deoD, Purine nucleoside phosphorylase DeoD-type, Bacillus subtilis [O34925]

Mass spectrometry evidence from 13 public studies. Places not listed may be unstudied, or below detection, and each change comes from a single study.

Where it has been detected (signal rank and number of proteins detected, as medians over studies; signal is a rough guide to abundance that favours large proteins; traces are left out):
* spores and germinating cells; rank 200 of 1500 (1 study)
* spores; rank 220 of 1500 (2 studies, 180 to 270)
* pellicle biofilm; rank 310 of 2500 (1 study)
* cultured cells; rank 290 of 1600 (9 studies, middle half 250 to 540)

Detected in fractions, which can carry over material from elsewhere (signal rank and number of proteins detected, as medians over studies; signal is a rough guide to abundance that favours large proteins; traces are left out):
* cultured cells, soluble fraction; rank 160 of 1700 (1 study)

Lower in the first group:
* pellicle biofilm of Bacillus subtilis NCIB 3610 | 32 h vs 8 h of biofilm growth | 2× (n=3)